yqhT (Uncharacterized peptidase YqhT), Bacillus subtilis [P54518]

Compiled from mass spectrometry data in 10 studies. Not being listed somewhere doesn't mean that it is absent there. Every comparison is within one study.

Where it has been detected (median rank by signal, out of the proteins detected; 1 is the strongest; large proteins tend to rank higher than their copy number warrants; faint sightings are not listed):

- endospores	no. 58 of 140 (1 study)
- spores and germinating cells	no. 370 of 1500 (1 study)
- pellicle biofilm	no. 490 of 2500 (1 study)
- spores	no. 390 of 1300 (1 study)
- cultured cells	no. 570 of 1700 (6 studies, 67 to 780)

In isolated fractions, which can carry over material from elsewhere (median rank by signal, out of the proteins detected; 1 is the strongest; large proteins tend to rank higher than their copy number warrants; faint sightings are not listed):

- cultured cells, soluble fraction	no. 380 of 1700 (1 study)

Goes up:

- Bacillus subtilis PY79 wild-type cells | 3% ethanol (60 min) vs untreated | 3.7-fold (n=3)
- Bacillus subtilis PY79 cells with clean deletion of rsbRA-rsbS and all other stressosome components | 3% ethanol (60 min) vs untreated, in stressosome deletion strain | 4-fold (n=3)
- Bacillus subtilis PY79 cells with stop codons in rsbRA and rsbS and deletion of other stressosome components | 3% ethanol (60 min) vs untreated, in rsbRA/rsbS stop-codon strain | 3-fold (n=3)
- Bacillus subtilis cultures grown in LB medium at 37 °C | 60 min at 54 °C vs before heat shock, ymcA deletion | 2.3-fold (n=3)
- Bacillus subtilis 168 cells grown in LB | transition phase vs late exponential phase, wild type | 2.2-fold (n=4)
- Bacillus subtilis 168 cells grown in LB | transition phase vs late exponential phase, ymcA deletion | 1.9-fold (n=4)
- Bacillus subtilis 168 cells grown in LB | transition phase vs late exponential phase, (p)ppGpp0 mutant | 2-fold (n=4)
- Bacillus subtilis 168 cells grown in LB | transition phase vs late exponential phase, (p)ppGpp0 ymcA double mutant | 2.3-fold (n=4)
- pellicle biofilm of Bacillus subtilis NCIB 3610 | 20 h vs 8 h of biofilm growth | 1.6-fold (n=3)
- pellicle biofilm of Bacillus subtilis NCIB 3610 | 32 h vs 8 h of biofilm growth | 1.6-fold (n=3)